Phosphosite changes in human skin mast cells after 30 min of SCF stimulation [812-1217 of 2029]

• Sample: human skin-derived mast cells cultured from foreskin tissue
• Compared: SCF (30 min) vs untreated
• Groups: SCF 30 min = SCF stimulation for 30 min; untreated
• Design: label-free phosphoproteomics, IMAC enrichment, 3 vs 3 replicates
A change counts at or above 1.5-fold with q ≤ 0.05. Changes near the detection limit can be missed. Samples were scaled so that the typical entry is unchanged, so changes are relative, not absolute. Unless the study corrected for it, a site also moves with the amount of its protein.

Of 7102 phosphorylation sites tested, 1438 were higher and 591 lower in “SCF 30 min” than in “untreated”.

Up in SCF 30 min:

| gene name | residue | accession | fold change |
| --- | --- | --- | --- |
| CCDC88B | S600 | A6NC98 | 5.1-fold |
| EIF4EBP2 | T46 | Q13542 | 5.1-fold |
| AHNAK | S570 | Q09666 | 5.1-fold |
| MAVS | S222 | Q7Z434 | 5.1-fold |
| STAT5B | Y699 | P51692 | 5-fold |
| BIN2 | S397 | A0A0A0MT10 | 5-fold |
| TOP2B | S1550 | Q02880 | 5-fold |
| MYO5A | S1652 | Q9Y4I1 | 5-fold |
| SASH3 | S38 | O75995 | 5-fold |
| SH3BP2 | S416 | P78314 | 5-fold |
| RPS6KA1 | S380 | Q15418 | 4.9-fold |
| TRAF2 | S11 | Q12933 | 4.9-fold |
| RNF113A | S6 | O15541 | 4.9-fold |
| OTUD4 | S1006 | Q01804 | 4.9-fold |
| EXOSC2 | S124 | Q13868 | 4.9-fold |
| PPP6R1 | S877 | Q9UPN7 | 4.9-fold |
| TTC28 | S2104 and/or S2108 | Q96AY4 | 4.8-fold |
| KMT2D | S2274 | O14686 | 4.8-fold |
| HNRNPK | S116 | P61978 | 4.8-fold |
| ZFYVE16 | S946 | Q7Z3T8 | 4.8-fold |
| NELFE | S115 | P18615 | 4.8-fold |
| ARHGEF11 | T1462 | O15085 | 4.8-fold |
| CHAMP1 | S432 | Q96JM3 | 4.8-fold |
| EPS15L1 | S229 | Q9UBC2 | 4.8-fold |
| ARFGEF2 | S277 | Q9Y6D5 | 4.8-fold |
| MARCKS | S101 | P29966 | 4.7-fold |
| NOTCH2 | S1778 | Q04721 | 4.7-fold |
| BCL7C | S156 | Q8WUZ0 | 4.7-fold |
| TNS1 | S1024 | Q9HBL0 | 4.7-fold |
| AHNAK2 | S4477 | Q8IVF2 | 4.7-fold |
| TNIK | S560 | Q9UKE5 | 4.7-fold |
| DMXL1 | S1908 | Q9Y485 | 4.7-fold |
| ZC3HAV1 | S378 | Q7Z2W4 | 4.7-fold |
| PHKA2 | S1044 | P46019 | 4.6-fold |
| PLEKHF2 | S16 | Q9H8W4 | 4.6-fold |
| NFKB1 | S907 | P19838 | 4.6-fold |
| ZMYND8 | S547 | Q9ULU4 | 4.6-fold |
| ZC3H14 | S665 | Q6PJT7 | 4.6-fold |
| SRSF6 | S265 | Q13247 | 4.6-fold |
| HS1BP3 | S194 | Q53T59 | 4.6-fold |
| TNRC6B | S1832 | Q9UPQ9 | 4.5-fold |
| WASF2 | S293 | Q9Y6W5 | 4.5-fold |
| PI4K2A | S5 | Q9BTU6 | 4.5-fold |
| DOCK5 | S1834 | Q9H7D0 | 4.5-fold |
| POLR1F | S316 | Q3B726 | 4.5-fold |
| AHNAK | S1068 | Q09666 | 4.5-fold |
| PAXX | S148 | Q9BUH6 | 4.5-fold |
| SIGLEC8 | S421 | Q9NYZ4 | 4.5-fold |
| DENND4C | S973 | Q5VZ89 | 4.5-fold |
| DBNL | S269 | Q9UJU6 | 4.5-fold |
| PHF3 | S1133 | Q92576 | 4.4-fold |
| TAF3 | T433 | Q5VWG9 | 4.4-fold |
| DOK1 | S269 | Q99704 | 4.4-fold |
| MAP3K3 | S166 | Q99759 | 4.4-fold |
| AHNAK2 | S260 | Q8IVF2 | 4.4-fold |
| PWWP2B | S206 | Q6NUJ5 | 4.4-fold |
| DDX42 | S635 | A0A0A0MSJ0 | 4.4-fold |
| TPD52L2 | S12 | O43399 | 4.4-fold |
| EPS15 | T777 | P42566 | 4.3-fold |
| MARCKS | S118 | P29966 | 4.3-fold |
| ZMYM4 | S1181 | Q5VZL5 | 4.3-fold |
| OSBPL8 | S65 | Q9BZF1 | 4.3-fold |
| CTTN | S405 | Q14247 | 4.2-fold |
| PRDX6 | T177 | P30041 | 4.2-fold |
| NECAP2 | T182 | Q9NVZ3 | 4.2-fold |
| SYTL3 | T157 | Q4VX76 | 4.2-fold |
| NUP98 | S612 | P52948 | 4.2-fold |
| PLEKHA2 | S194 | Q9HB19 | 4.2-fold |
| LRRFIP1 | S618 | Q32MZ4 | 4.2-fold |
| SCAMP3 | S85 | O14828 | 4.2-fold |
| BAD | S134 | Q92934 | 4.2-fold |
| TNS1 | S1296 | Q9HBL0 | 4.2-fold |
| ZCCHC8 | S658 | Q6NZY4 | 4.2-fold |
| PNPO | S241 | Q9NVS9 | 4.1-fold |
| NIBAN2 | S692 | Q96TA1 | 4.1-fold |
| ULK1 | S623 | O75385 | 4.1-fold |
| EPB41L1 | S441 | Q9H4G0 | 4.1-fold |
| PAK1 | S204 | Q13153 | 4.1-fold |
| SPEN | S1268 | Q96T58 | 4.1-fold |
| CASS4 | S249 | Q9NQ75 | 4-fold |
| CLEC16A | S980 | Q2KHT3 | 4-fold |
| ACIN1 | S863 | Q9UKV3 | 4-fold |
| TACC3 | S71 | Q9Y6A5 | 4-fold |
| MED26 | S283 | O95402 | 4-fold |
| HCFC1 | S598 | P51610 | 4-fold |
| MLPH | S337 | Q9BV36 | 4-fold |
| FAM21C | S498 | J3KP36 | 4-fold |
| DOCK2 | S1685 | Q92608 | 4-fold |
| MYO9B | S1253 | Q13459 | 4-fold |
| BBX | S159 | Q8WY36 | 4-fold |
| CXXC1 | S224 | Q9P0U4 | 4-fold |
| IRF2BPL | S69 | Q9H1B7 | 4-fold |
| CIC | S2306 | Q96RK0 | 4-fold |
| PRKCD | S304 | Q05655 | 4-fold |
| LRCH1 | S536 | Q9Y2L9 | 4-fold |
| ARL6IP6 | S80 | Q8N6S5 | 3.9-fold |
| RFX5 | S347 | P48382 | 3.9-fold |
| PALM2AKAP2 | S624 | Q9Y2D5 | 3.9-fold |
| USP15 | S229 | Q9Y4E8 | 3.9-fold |
| SIPA1L1 | S288 | O43166 | 3.9-fold |
| PAK2 | S197 | Q13177 | 3.9-fold |
| TBC1D5 | S554 | Q92609 | 3.9-fold |
| PATL1 | T194 | Q86TB9 | 3.9-fold |
| STX7 | S131 | O15400 | 3.8-fold |
| AHNAK | T218 | Q09666 | 3.8-fold |
| PPP1R18 | S368 | Q6NYC8 | 3.8-fold |
| GBF1 | S1774 | Q92538 | 3.8-fold |
| PLCB3 | S537 | Q01970 | 3.8-fold |
| TNFRSF14 | S240 | Q92956 | 3.8-fold |
| RAB37 | S19 | Q96AX2 | 3.8-fold |
| ACIN1 | S208 | Q9UKV3 | 3.8-fold |
| NUFIP2 | S629 | Q7Z417 | 3.8-fold |
| KMT2A | S3036 | Q03164 | 3.8-fold |
| MAPRE1 | S155 | Q15691 | 3.8-fold |
| PNN | S66 | Q9H307 | 3.8-fold |
| NFIA | S319 | Q12857 | 3.8-fold |
| PABIR2 | S119 | Q7Z309 | 3.8-fold |
| KIT | Y568 | P10721 | 3.8-fold |
| STK11IP | S599 | Q8N1F8 | 3.7-fold |
| RPLP2 | S79 | P05387 | 3.7-fold |
| PSMA5 | S16 | P28066 | 3.7-fold |
| SRRM2 | S2272 | Q9UQ35 | 3.7-fold |
| REPS1 | S272 | Q96D71 | 3.7-fold |
| VIM | S39 | P08670 | 3.7-fold |
| CCM2 | S287 | Q9BSQ5 | 3.7-fold |
| MYCBP2 | S3505 | O75592 | 3.7-fold |
| USP20 | S333 | Q9Y2K6 | 3.7-fold |
| LRCH1 | S532 | Q9Y2L9 | 3.7-fold |
| BOD1L1 | S538 | Q8NFC6 | 3.7-fold |
| CEP170 | S1160 | Q5SW79 | 3.6-fold |
| FLNB | S2107 | O75369 | 3.6-fold |
| REPS1 | S482 | Q96D71 | 3.6-fold |
| CARMIL1 | S1261 | Q5VZK9 | 3.6-fold |
| MKI67 | S2223 | P46013 | 3.6-fold |
| ZNF318 | S527 | Q5VUA4 | 3.6-fold |
| THRAP3 | S253 | Q9Y2W1 | 3.6-fold |

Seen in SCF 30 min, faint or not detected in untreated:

| gene name | site | accession | replicates detected |
| --- | --- | --- | --- |
| TDRD3 | S256 | Q9H7E2 | 3/3 |
| TRERF1 | T767 | Q96PN7 | 3/3 |
| CD44 | S717 | P16070 | 3/3 |
| TPRN | S274 | Q4KMQ1 | 3/3 |
| SMN2 | S28 | B4DP61 | 3/3 |
| HDAC1 | S409 | Q13547 | 3/3 |
| LARP4B | S736 | Q92615 | 3/3 |
| INPP5D | S156 | Q92835 | 3/3 |
| ARHGAP30 | S1048 | Q7Z6I6 | 3/3 |
| PRR5 | T336 | P85299 | 3/3 |
| TDRKH | T252 | Q9Y2W6 | 3/3 |
| ESYT1 | S12 | Q9BSJ8 | 3/3 |
| PIKFYVE | S329 | Q9Y2I7 | 3/3 |
| PXN | S106 | P49023 | 3/3 |
| UBL7 | S230 | Q96S82 | 3/3 |
| TPP2 | S1039 | P29144 | 3/3 |
| ZC3HC1 | S407 | Q86WB0 | 3/3 |
| SPATA20 | S216 | Q8TB22 | 3/3 |
| LPIN1 | S889 | Q14693 | 3/3 |
| SYNRG | S580 | Q9UMZ2 | 3/3 |
| SAE1 | S185 | Q9UBE0 | 3/3 |
| HYCC2 | S508 | Q8IXS8 | 3/3 |
| EHMT2 | S246 | Q96KQ7 | 3/3 |
| NIBAN1 | S641 | Q9BZQ8 | 3/3 |
| DMD | S3490 | P11532 | 3/3 |
| TSC2 | S1371 | P49815 | 3/3 |
| CTR9 | Y881 | Q6PD62 | 3/3 |
| ZBP1 | S309 | Q9H171 | 3/3 |
| PCF11 | S645 | O94913 | 3/3 |
| CASP10 | T198 | Q92851 | 3/3 |
| GATAD2B | S338 | Q8WXI9 | 3/3 |
| PDPK1 | S36 | O15530 | 3/3 |
| HPS4 | T623 | Q9NQG7 | 3/3 |
| STMN1 | S16 | P16949 | 3/3 |
| ITPKB | S204 | P27987 | 3/3 |
| TCOF1 | S107 | Q13428 | 3/3 |
| EMSY | S1130 | Q7Z589 | 3/3 |
| TAOK2 | S777 | Q9UL54 | 3/3 |
| DLC1 | S642 | Q96QB1 | 3/3 |
| MAPKAP1 | S319 | Q9BPZ7 | 3/3 |
| SRRM2 | S759 and/or S761 and/or S764 | Q9UQ35 | 3/3 |
| RAP2C | Y166 | Q9Y3L5 | 3/3 |
| IMMT | S193 | Q16891 | 3/3 |
| SPAG7 | S219 | O75391 | 3/3 |
| STIM2 | S700 | Q9P246 | 3/3 |
| ARHGEF18 | T1345 | Q6ZSZ5 | 3/3 |
| CD300A | S260 | Q9UGN4 | 3/3 |
| SLAIN2 | S88 | Q9P270 | 3/3 |
| DNMT1 | S143 | P26358 | 3/3 |
| RCSD1 | S268 | Q6JBY9 | 3/3 |
| HDGF | S107 | P51858 | 3/3 |
| MAP7D1 | T47 | Q3KQU3 | 3/3 |
| LIMK1 | S210 | P53667 | 3/3 |
| ARHGEF40 | S214 | Q8TER5 | 3/3 |
| SRSF5 | S248 | Q13243 | 3/3 |
| TCF12 | S386 | Q99081 | 3/3 |
| GCSAML | S106 | Q5JQS6 | 3/3 |
| SEMA4D | S857 | Q92854 | 3/3 |
| RAB44 | T475 | Q7Z6P3 | 3/3 |
| IER2 | S183 | Q9BTL4 | 3/3 |
| CMTM6 | S8 | Q9NX76 | 3/3 |
| AFF1 | S206 | P51825 | 3/3 |
| AHNAK2 | S4894 | Q8IVF2 | 3/3 |
| CTBP2 | S365 | P56545 | 3/3 |
| CIC | S459 | Q96RK0 | 3/3 |
| TRAFD1 | S487 | O14545 | 3/3 |
| FCHSD2 | S644 | O94868 | 3/3 |
| EML4 | S94 | Q9HC35 | 3/3 |
| RFTN1 | S521 | Q14699 | 3/3 |
| CIZ1 | S198 | Q9ULV3 | 3/3 |
| ZYX | S143 | Q15942 | 3/3 |
| BLTP1 | S3653 | Q2LD37 | 3/3 |
| MAP4K1 | S407 | Q92918 | 3/3 |
| NDEL1 | S215 | Q9GZM8 | 3/3 |
| CD22 | Y842 | P20273 | 3/3 |
| AHNAK2 | S5741 | Q8IVF2 | 3/3 |
| ZDHHC5 | S585 | Q9C0B5 | 3/3 |
| TBC1D15 | S70 | Q8TC07 | 3/3 |
| NHSL1 | S1233 | Q5SYE7 | 3/3 |
| THOC5 | T328 | Q13769 | 3/3 |
| AHCTF1 | S1232 | Q8WYP5 | 3/3 |
| WNK1 | S2372 | Q9H4A3 | 3/3 |
| AHCTF1 | S2212 | Q8WYP5 | 3/3 |
| ANKRD17 | T12 | O75179 | 3/3 |
| ZNF652 | S88 | Q9Y2D9 | 3/3 |
| BAD | S99 | Q92934 | 3/3 |
| DOCK7 | S439 | Q96N67 | 3/3 |
| FTSJ1 | S271 | Q9UET6 | 3/3 |
| DNMT1 | S141 | P26358 | 3/3 |
| HERC2 | S1588 | O95714 | 3/3 |
| FOXP1 | S625 | Q9H334 | 3/3 |
| PALLD | S641 | Q8WX93 | 3/3 |
| ABCC4 | S655 | O15439 | 3/3 |
| KRCC1 | S183 | Q9NPI7 | 3/3 |
| PHACTR4 | S342 | Q8IZ21 | 3/3 |
| DMXL2 | S1404 | Q8TDJ6 | 3/3 |
| RING1 | S254 | Q06587 | 3/3 |
| PPP1R12C | S407 | Q9BZL4 | 3/3 |
| CRK | S125 | P46108 | 3/3 |
| IRAK1 | S131 | P51617 | 3/3 |
| SPECC1 | S131 | Q5M775 | 3/3 |
| IER2 | S126 | Q9BTL4 | 3/3 |
| KLC1 | S521 | Q07866 | 3/3 |
| NUP93 | S80 | Q8N1F7 | 3/3 |
| SOS1 | S1210 | Q07889 | 3/3 |
| TNS1 | S1040 | Q9HBL0 | 3/3 |
| PHF3 | S680 | Q92576 | 3/3 |
| LPXN | S81 | O60711 | 3/3 |
| RPS6KC1 | S560 | Q96S38 | 3/3 |
| GAB2 | S425 | Q9UQC2 | 3/3 |
| EPB41L2 | S798 | O43491 | 3/3 |
| THUMPD1 | S119 | Q9NXG2 | 3/3 |
| PDLIM2 | S137 | Q96JY6 | 3/3 |
| GGA2 | S177 | Q9UJY4 | 3/3 |
| PEAK3 | S47 | Q6ZS72 | 3/3 |
| SOS1 | S1137 | Q07889 | 3/3 |
| SRGAP3 | S1011 | O43295 | 3/3 |
| SEMA4D | S798 | Q92854 | 3/3 |
| LUC7L3 | T238 | O95232 | 3/3 |
| SYVN1 | S613 | Q86TM6 | 3/3 |
| LRBA | S1135 | P50851 | 3/3 |
| PRKCE | S346 | Q02156 | 3/3 |
| DMD | S3552 | P11532 | 3/3 |
| PXN | S137 | P49023 | 3/3 |
| SAMD14 | S108 and/or S117 | Q8IZD0 | 3/3 |
| RAF1 | S497 | P04049 | 3/3 |
| DDX42 | S87 | A0A0A0MSJ0 | 3/3 |
| ARHGAP27 | S249 | Q6ZUM4 | 3/3 |
| PEAK1 | S861 | Q9H792 | 3/3 |
| AKAP11 | S448 | Q9UKA4 | 3/3 |
| AKAP13 | S2498 | Q12802 | 3/3 |
| DNMBP | S387 | Q6XZF7 | 3/3 |
| TRIP12 | S36 | Q14669 | 3/3 |
| UBAP2L | S416 | Q14157 | 3/3 |
| DDX18 | S563 | Q9NVP1 | 3/3 |

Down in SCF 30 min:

| gene name | residue | accession | fold change |
| --- | --- | --- | --- |
| ITSN1 | S904 | Q15811 | 2.4-fold |
| TBC1D10B | T148 | Q4KMP7 | 2.4-fold |
| SNIP1 | S153 | Q8TAD8 | 2.4-fold |
| SRRM2 | S1923 | Q9UQ35 | 2.4-fold |
| TMEM154 | S155 | Q6P9G4 | 2.4-fold |
| PRP4K | S437 | Q13523 | 2.4-fold |
| SORBS1 | T497 | Q9BX66 | 2.3-fold |
| PEAK1 | S1036 | Q9H792 | 2.3-fold |
| LAT2 | S135 | Q9GZY6 | 2.3-fold |
| PRP4K | S277 | Q13523 | 2.3-fold |
| SNAPIN | S10 | O95295 | 2.3-fold |
| TTYH3 | S496 | Q9C0H2 | 2.3-fold |
| CDC42BPA | S1721 | Q5VT25 | 2.3-fold |
| Q6ZSN1 | S149 | Q6ZSN1 | 2.3-fold |
| ABI1 | S225 | Q8IZP0 | 2.3-fold |
| VIM | S430 | P08670 | 2.3-fold |
| CXorf38 | T314 | Q8TB03 | 2.3-fold |
| SSH2 | S487 | Q76I76 | 2.3-fold |
| TBC1D10B | S22 | Q4KMP7 | 2.3-fold |
| SPTAN1 | S1217 | Q13813 | 2.3-fold |
| ATXN2 | S784 | Q99700 | 2.3-fold |
| DSTN | S3 | P60981 | 2.3-fold |
| CC2D1B | S209 | Q5T0F9 | 2.3-fold |
| CREB1 | S128 | P16220 | 2.3-fold |
| TP53BP1 | S1362 | Q12888 | 2.3-fold |
| VCPIP1 | S747 | Q96JH7 | 2.3-fold |
| SYNJ1 | T1220 | O43426 | 2.3-fold |
| ARFGEF1 | S1566 | Q9Y6D6 | 2.3-fold |
| NUP160 | S1157 | Q12769 | 2.3-fold |
| LSM14A | S216 | Q8ND56 | 2.3-fold |
| ARHGDIA | S47 | P52565 | 2.3-fold |
| FBXO42 | S429 | Q6P3S6 | 2.2-fold |
| ZNF687 | S374 | Q8N1G0 | 2.2-fold |
| LARP1 | T526 | Q6PKG0 | 2.2-fold |
| ZCCHC11 | S49 | E9PKY2 | 2.2-fold |
| SLC16A7 | S448 | O60669 | 2.2-fold |
| LASP1 | S146 | Q14847 | 2.2-fold |
| CHD8 | S2519 | Q9HCK8 | 2.2-fold |
| TCEAL4 | S102 | Q96EI5 | 2.2-fold |
| CERT1 | S125 | Q9Y5P4 | 2.2-fold |
| LIMD1 | S272 | Q9UGP4 | 2.2-fold |
| BAZ1B | S1468 | Q9UIG0 | 2.2-fold |
| C10orf128 | S61 | Q5T290 | 2.2-fold |
| ARHGAP25 | S545 | P42331 | 2.2-fold |
| SCAF11 | S687 | Q99590 | 2.2-fold |
| RANBP3 | S333 | Q9H6Z4 | 2.2-fold |
| PBRM1 | S934 | Q86U86 | 2.2-fold |
| RB1CC1 | S647 | Q8TDY2 | 2.2-fold |
| EPB41L1 | T686 | Q9H4G0 | 2.2-fold |
| SCAF11 | S796 | Q99590 | 2.2-fold |
| MAP7 | S365 | Q14244 | 2.2-fold |
| NAB2 | S171 | Q15742 | 2.2-fold |
| H2AX | S140 | P16104 | 2.2-fold |
| MARK2 | S456 | Q7KZI7 | 2.2-fold |
| RAPGEF2 | S1120 | Q9Y4G8 | 2.2-fold |
| CBR1 | S151 | P16152 | 2.2-fold |
| PRRC2C | T2673 | Q9Y520 | 2.2-fold |
| BBX | S844 | Q8WY36 | 2.2-fold |
| KIF13B | S1410 | Q9NQT8 | 2.2-fold |
| FBXW10 | S964 | Q5XX13 | 2.2-fold |
| CCDC88B | T1471 | A6NC98 | 2.2-fold |
| PI4K2A | S47 | Q9BTU6 | 2.1-fold |
| PPP1R3D | S74 | O95685 | 2.1-fold |
| PRPF40A | S885 | O75400 | 2.1-fold |
| ARFGEF2 | S1511 | Q9Y6D5 | 2.1-fold |
| EP400 | S1732 | Q96L91 | 2.1-fold |
| ZMYM3 | T817 | Q14202 | 2.1-fold |
| CD44 | T726 | P16070 | 2.1-fold |
| CXXC1 | S6 | Q9P0U4 | 2.1-fold |
| SELPLG | T393 | Q14242 | 2.1-fold |
| TBC1D10B | S678 | Q4KMP7 | 2.1-fold |
| ZDHHC5 | S554 | Q9C0B5 | 2.1-fold |
| SLC16A3 | S436 | O15427 | 2.1-fold |
| ROCK1 | S1341 | Q13464 | 2.1-fold |
| ZC3H7B | S399 | Q9UGR2 | 2.1-fold |
| PTPN22 | S550 | Q9Y2R2 | 2.1-fold |
| PEX14 | S275 | O75381 | 2.1-fold |
| ITPKB | S447 | P27987 | 2.1-fold |
| PHC3 | S231 | E7EX82 | 2.1-fold |
| SRCAP | S2757 | A0A0A0MS59 | 2.1-fold |
| ZNF318 | S2101 | Q5VUA4 | 2.1-fold |
| ESYT2 | S739 | A0FGR8 | 2.1-fold |
| EEFSEC | T545 | P57772 | 2.1-fold |
| FAM53C | S299 | Q9NYF3 | 2.1-fold |
| CASS4 | S390 | Q9NQ75 | 2.1-fold |
| RB1CC1 | S257 | Q8TDY2 | 2.1-fold |
| SENP6 | S352 | Q9GZR1 | 2.1-fold |
| LCP2 | S298 | Q13094 | 2.1-fold |
| SEPT7 | T406 | E7ES33 | 2.1-fold |
| TPM4 | S179 | P67936 | 2.1-fold |
| NFATC2 | S217 | Q13469 | 2.1-fold |
| AKAP13 | S1929 | Q12802 | 2.1-fold |
| CIAPIN1 | S183 | Q6FI81 | 2.1-fold |
| ETV6 | S271 | P41212 | 2.1-fold |
| SH3BP5L | S350 | Q7L8J4 | 2.1-fold |
| LYST | S2152 | Q99698 | 2.1-fold |
| AKAP5 | S178 | P24588 | 2-fold |
| RPL13 | S139 | P26373 | 2-fold |
| ZBTB4 | T983 | Q9P1Z0 | 2-fold |
| LEMD2 | S138 and/or S139 | Q8NC56 | 2-fold |
| PLEC | T4030 | Q15149 | 2-fold |
| USP1 | S655 | O94782 | 2-fold |
| SYTL3 | S231 | Q4VX76 | 2-fold |
| LARP4B | S601 | Q92615 | 2-fold |
| YEATS2 | S465 | Q9ULM3 | 2-fold |
| GLCCI1 | S79 | Q86VQ1 | 2-fold |
| IFT81 | S176 | Q8WYA0 | 2-fold |
| SYMPK | S1259 | Q92797 | 2-fold |
| ATXN1 | S406 | P54253 | 2-fold |
| GAPDH | S151 | P04406 | 2-fold |
| SYMPK | S1243 | Q92797 | 2-fold |
| CRTC3 | S329 | Q6UUV7 | 2-fold |
| GAPDH | S210 | P04406 | 2-fold |
| FBRS | S281 | Q9HAH7 | 2-fold |
| GATA2 | S192 | P23769 | 2-fold |
| PRKCB | T642 | P05771 | 2-fold |
| UBTF | S484 | P17480 | 2-fold |
| ICAM1 | T530 | P05362 | 2-fold |
| RRBP1 | T275 | Q9P2E9 | 2-fold |
| THRAP3 | S248 | Q9Y2W1 | 2-fold |
| PURB | S304 | Q96QR8 | 2-fold |
| LRCH4 | S513 | O75427 | 2-fold |
| XRCC1 | S241 | P18887 | 2-fold |
| SIPA1L3 | S1364 | O60292 | 2-fold |
| TRIM25 | S100 | Q14258 | 2-fold |
| LAS1L | S560 | Q9Y4W2 | 2-fold |
| ATF7 | S423 | P17544 | 2-fold |
| RREB1 | S36 | Q92766 | 2-fold |
| CDK11B | S234 | P21127 | 1.9-fold |
| CD200R1 | T347 | Q8TD46 | 1.9-fold |
| CIC | S301 | Q96RK0 | 1.9-fold |
| ARHGAP6 | S772 | O43182 | 1.9-fold |
| ENPP3 | T205 | O14638 | 1.9-fold |
| DOCK11 | T1352 | Q5JSL3 | 1.9-fold |
| ZYX | S290 | Q15942 | 1.9-fold |